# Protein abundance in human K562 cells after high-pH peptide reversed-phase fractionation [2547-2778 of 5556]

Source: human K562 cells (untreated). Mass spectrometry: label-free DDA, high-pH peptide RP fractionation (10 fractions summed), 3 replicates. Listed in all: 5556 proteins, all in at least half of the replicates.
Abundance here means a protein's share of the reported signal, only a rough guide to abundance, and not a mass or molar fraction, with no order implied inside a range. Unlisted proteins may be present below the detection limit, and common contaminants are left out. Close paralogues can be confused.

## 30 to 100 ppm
  ACAA1 (3-ketoacyl-CoA thiolase, peroxisomal)
  ACSL4 (Long-chain-fatty-acid--CoA ligase 4)
  ACSS2 (Acetyl-coenzyme A synthetase, cytoplasmic)
  AFG2B (ATPase family gene 2 protein homolog B)
  AK4 (Adenylate kinase 4, mitochondrial)
  AKAP8 (A-kinase anchor protein 8)
  ANKMY2 (Ankyrin repeat and MYND domain-containing protein 2)
  ANLN (Anillin)
  ARF4 (ADP-ribosylation factor 4)
  ARHGAP35 (Rho GTPase-activating protein 35)
  ARHGEF7 (Rho guanine nucleotide exchange factor 7)
  ARMT1 (Damage-control phosphatase ARMT1)
  ARRB1 (Beta-arrestin-1)
  ATAD3B (ATPase family AAA domain-containing protein 3B)
  BCAR1 (Breast cancer anti-estrogen resistance protein 1)
  BCOR (BCL-6 corepressor)
  BUB1 (Mitotic checkpoint serine/threonine-protein kinase BUB1)
  BUD31 (Protein BUD31 homolog)
  C2orf49 (Ashwin)
  C5orf22 (UPF0489 protein C5orf22)
  CASC3 (Protein CASC3)
  CCDC50 (Coiled-coil domain-containing protein 50)
  CCNB2 (G2/mitotic-specific cyclin-B2)
  CCZ1B (Vacuolar fusion protein CCZ1 homolog B)
  CDAN1 (Codanin-1)
  CDC26 (Anaphase-promoting complex subunit CDC26)
  CDCA5 (Sororin)
  CDKN2C (Cyclin-dependent kinase 4 inhibitor C)
  CDYL (Chromodomain Y-like protein)
  CENPE (Centromere-associated protein E)
  CEP43 (Centrosomal protein 43)
  CGGBP1 (CGG triplet repeat-binding protein 1)
  CHMP2A (Charged multivesicular body protein 2a)
  CIAO2B (Cytosolic iron-sulfur assembly component 2B)
  CKS1B (Cyclin-dependent kinases regulatory subunit 1)
  CLPP (ATP-dependent Clp protease proteolytic subunit, mitochondrial)
  CLSPN (Claspin)
  CMIP (C-Maf-inducing protein)
  COA6 (Cytochrome c oxidase assembly factor 6 homolog)
  COPS6 (COP9 signalosome complex subunit 6)
  COX6A1 (Cytochrome c oxidase subunit 6A1, mitochondrial)
  COX6C (Cytochrome c oxidase subunit 6C)
  CPNE1 (Copine-1)
  CRK (Adapter molecule crk)
  CRTAP (Cartilage-associated protein)
  CTSZ (Cathepsin Z)
  CYB5B (Cytochrome b5 type B)
  DAXX (Death domain-associated protein 6)
  DBI (Acyl-CoA-binding protein)
  DCXR (L-xylulose reductase)
  DDOST (Dolichyl-diphosphooligosaccharide--protein glycosyltransferase 48 kDa subunit)
  DDX49 (Probable ATP-dependent RNA helicase DDX49)
  DHPS (Deoxyhypusine synthase)
  DHX8 (ATP-dependent RNA helicase DHX8)
  DLGAP4 (Disks large-associated protein 4)
  DNAJA3 (DnaJ homolog subfamily A member 3, mitochondrial)
  DPP9 (Dipeptidyl peptidase 9)
  DUS3L (tRNA-dihydrouridine(47) synthase [NAD(P)(+)]-like)
  EHBP1L1 (EH domain-binding protein 1-like protein 1)
  ENOPH1 (Enolase-phosphatase E1)
  EPM2AIP1 (EPM2A-interacting protein 1)
  EPN1 (Epsin-1)
  ERLIN2 (Erlin-2)
  EXOC8 (Exocyst complex component 8)
  FAM114A2 (Protein FAM114A2)
  FAM98A (Protein FAM98A)
  FBXO4 (F-box only protein 4)
  FKBP2 (Peptidyl-prolyl cis-trans isomerase FKBP2)
  FNBP4 (Formin-binding protein 4)
  GCSH (Glycine cleavage system H protein, mitochondrial)
  GID8 (Glucose-induced degradation protein 8 homolog)
  GNE (Bifunctional UDP-N-acetylglucosamine 2-epimerase/N-acetylmannosamine kinase)
  GNL3L (Guanine nucleotide-binding protein-like 3-like protein)
  GPD2 (Glycerol-3-phosphate dehydrogenase, mitochondrial)
  GPN1 (GPN-loop GTPase 1)
  GSK3A (Glycogen synthase kinase-3 alpha)
  GTF2H1 (General transcription factor IIH subunit 1)
  GUK1 (Guanylate kinase)
  H1-5 (Histone H1.5)
  HAUS5 (HAUS augmin-like complex subunit 5)
  HAUS6 (HAUS augmin-like complex subunit 6)
  HCLS1 (Hematopoietic lineage cell-specific protein)
  HDAC2 (Histone deacetylase 2)
  HEXA (Beta-hexosaminidase subunit alpha)
  HIBADH (3-hydroxyisobutyrate dehydrogenase, mitochondrial)
  HIGD2A (HIG1 domain family member 2A, mitochondrial)
  HMCES (Abasic site processing protein HMCES)
  HMOX2 (Heme oxygenase 2)
  HSD17B11 (Estradiol 17-beta-dehydrogenase 11)
  IDH3G (Isocitrate dehydrogenase [NAD] subunit gamma, mitochondrial)
  IGBP1 (Immunoglobulin-binding protein 1)
  ILKAP (Integrin-linked kinase-associated serine/threonine phosphatase 2C)
  IPO8 (Importin-8)
  IRAK4 (Interleukin-1 receptor-associated kinase 4)
  KCTD5 (BTB/POZ domain-containing protein KCTD5)
  KDM5B (Lysine-specific demethylase 5B)
  KIF20A (Kinesin-like protein KIF20A)
  KNL1 (Outer kinetochore KNL1 complex subunit KNL1)
  KNOP1 (Lysine-rich nucleolar protein 1)
  LAMP2 (Lysosome-associated membrane glycoprotein 2)
  LBR (Delta(14)-sterol reductase LBR)
  LIMS1 (LIM and senescent cell antigen-like-containing domain protein 1)
  LRIF1 (Ligand-dependent nuclear receptor-interacting factor 1)
  LRSAM1 (E3 ubiquitin-protein ligase LRSAM1)
  LSG1 (Large subunit GTPase 1 homolog)
  LSM5 (U6 snRNA-associated Sm-like protein LSm5)
  LUZP1 (Leucine zipper protein 1)
  MAGEA9 (Melanoma-associated antigen 9)
  MAK16 (Protein MAK16 homolog)
  MAP2K1 (Dual specificity mitogen-activated protein kinase kinase 1)
  MAP4K4 (Mitogen-activated protein kinase kinase kinase kinase 4)
  MAPK3 (Mitogen-activated protein kinase 3)
  MAVS (Mitochondrial antiviral-signaling protein)
  MAZ (Myc-associated zinc finger protein)
  MBD3 (Methyl-CpG-binding domain protein 3)
  MCMBP (Mini-chromosome maintenance complex-binding protein)
  MCRIP1 (Mapk-regulated corepressor-interacting protein 1)
  MED12 (Mediator of RNA polymerase II transcription subunit 12)
  MFAP1 (Microfibrillar-associated protein 1)
  MICOS13 (MICOS complex subunit MIC13)
  MINPP1 (Multiple inositol polyphosphate phosphatase 1)
  MNAT1 (CDK-activating kinase assembly factor MAT1)
  MORC2 (ATPase MORC2)
  MPHOSPH6 (M-phase phosphoprotein 6)
  MRPL12 (Large ribosomal subunit protein bL12m)
  MRPL22 (Large ribosomal subunit protein uL22m)
  MRPL50 (Large ribosomal subunit protein mL50)
  MRPS24 (Small ribosomal subunit protein uS3m)
  MRPS6 (Small ribosomal subunit protein bS6m)
  NCK2 (Cytoplasmic protein NCK2)
  NDUFAF4 (NADH dehydrogenase [ubiquinone] 1 alpha subcomplex assembly factor 4)
  NECAP2 (Adaptin ear-binding coat-associated protein 2)
  NOL7 (U3 small nucleolar RNA-associated protein NOL7)
  NQO2 (Ribosyldihydronicotinamide dehydrogenase [quinone])
  NUBP1 (Cytosolic Fe-S cluster assembly factor NUBP1)
  NUCB1 (Nucleobindin-1)
  NUF2 (Kinetochore protein Nuf2)
  NUMB (Protein numb homolog)
  OIP5 (Protein Mis18-beta)
  ORC5 (Origin recognition complex subunit 5)
  ORC6 (Origin recognition complex subunit 6)
  OSGEP (tRNA N6-adenosine threonylcarbamoyltransferase)
  OXSM (3-oxoacyl-[acyl-carrier-protein] synthase, mitochondrial)
  PAGE1 (P antigen family member 1)
  PBDC1 (Protein PBDC1)
  PDCD4 (Programmed cell death protein 4)
  PDE12 (2',5'-phosphodiesterase 12)
  PFDN1 (Prefoldin subunit 1)
  PHF3 (PHD finger protein 3)
  PHKB (Phosphorylase b kinase regulatory subunit beta)
  PLAA (Phospholipase A-2-activating protein)
  PLPBP (Pyridoxal phosphate homeostasis protein)
  PLS1 (Plastin-1)
  PNPO (Pyridoxine-5'-phosphate oxidase)
  POFUT1 (GDP-fucose protein O-fucosyltransferase 1)
  POP1 (Ribonucleases P/MRP protein subunit POP1)
  PPFIA1 (Liprin-alpha-1)
  PPT1 (Palmitoyl-protein thioesterase 1)
  PRPF38B (Pre-mRNA-splicing factor 38B)
  PRRC1 (Protein PRRC1)
  PSMF1 (Proteasome inhibitor PI31 subunit)
  PTRHD1 (Putative peptidyl-tRNA hydrolase PTRHD1)
  RABEPK (Rab9 effector protein with kelch motifs)
  RBM42 (RNA-binding protein 42)
  RBM5 (RNA-binding protein 5)
  RHEB (GTP-binding protein Rheb)
  RIMOC1 (RAB7A-interacting MON1-CCZ1 complex subunit 1)
  RING1 (E3 ubiquitin-protein ligase RING1)
  RIOK2 (Serine/threonine-protein kinase RIO2)
  RNASEH2C (Ribonuclease H2 subunit C)
  RNF126 (E3 ubiquitin-protein ligase RNF126)
  RPAP1 (RNA polymerase II-associated protein 1)
  RRAGB (Ras-related GTP-binding protein B)
  RTN3 (Reticulon-3)
  SAMD4B (Protein Smaug homolog 2)
  SCAF8 (SR-related and CTD-associated factor 8)
  SEC24B (Protein transport protein Sec24B)
  SETDB1 (Histone-lysine N-methyltransferase SETDB1)
  SF3B5 (Splicing factor 3B subunit 5)
  SFXN2 (Sideroflexin-2)
  SH3BP1 (SH3 domain-binding protein 1)
  SLC25A21 (Mitochondrial 2-oxodicarboxylate carrier)
  SMARCB1 (SWI/SNF-related matrix-associated actin-dependent regulator of chromatin subfamily B member 1)
  SMC5 (Structural maintenance of chromosomes protein 5)
  SMYD5 (Protein-lysine N-trimethyltransferase SMYD5)
  SNRPB2 (U2 small nuclear ribonucleoprotein B'')
  SNUPN (Snurportin-1)
  SPART (Spartin)
  SPTAN1 (Spectrin alpha chain, non-erythrocytic 1)
  SPTLC1 (Serine palmitoyltransferase 1)
  SRPK2 (SRSF protein kinase 2)
  SSR4 (Translocon-associated protein subunit delta)
  SSX2IP (Afadin- and alpha-actinin-binding protein)
  STAT5B (Signal transducer and activator of transcription 5B)
  STXBP1 (Syntaxin-binding protein 1)
  SUPT20H (Transcription factor SPT20 homolog)
  TACC1 (Transforming acidic coiled-coil-containing protein 1)
  TAF15 (TATA-binding protein-associated factor 2N)
  TAX1BP1 (Tax1-binding protein 1)
  TBK1 (Serine/threonine-protein kinase TBK1)
  TFIP11 (Tuftelin-interacting protein 11)
  TIMM9 (Mitochondrial import inner membrane translocase subunit Tim9)
  TM9SF3 (Transmembrane 9 superfamily member 3)
  TMOD1 (Tropomodulin-1)
  TOP2B (DNA topoisomerase 2-beta)
  TOP3B (DNA topoisomerase 3-beta-1)
  TRAF2 (TNF receptor-associated factor 2)
  TRAPPC2L (Trafficking protein particle complex subunit 2-like protein)
  TRIM65 (E3 ubiquitin-protein ligase TRIM65)
  TRIR (Telomerase RNA component interacting RNase)
  TRMT61A (tRNA (adenine(58)-N(1))-methyltransferase catalytic subunit TRMT61A)
  TTC19 (Tetratricopeptide repeat protein 19, mitochondrial)
  TTF2 (Transcription termination factor 2)
  TTK (Dual specificity protein kinase TTK)
  TXN2 (Thioredoxin, mitochondrial)
  UBE2D3 (Ubiquitin-conjugating enzyme E2 D3)
  UBE2Q1 (Ubiquitin-conjugating enzyme E2 Q1)
  UCK2 (Uridine-cytidine kinase 2)
  UFC1 (Ubiquitin-fold modifier-conjugating enzyme 1)
  USP11 (Ubiquitin carboxyl-terminal hydrolase 11)
  VAMP7 (Vesicle-associated membrane protein 7)
  VPS36 (Vacuolar protein-sorting-associated protein 36)
  WARS2 (Tryptophan--tRNA ligase, mitochondrial)
  WASF2 (Actin-binding protein WASF2)
  WASHC2C (WASH complex subunit 2C)
  WDR26 (WD repeat-containing protein 26)
  WDR46 (WD repeat-containing protein 46)
  WWP2 (NEDD4-like E3 ubiquitin-protein ligase WWP2)
  XPO6 (Exportin-6)
  YARS2 (Tyrosine--tRNA ligase, mitochondrial)
  ZHX1 (Zinc fingers and homeoboxes protein 1)
  ZNHIT6 (Box C/D snoRNA protein 1)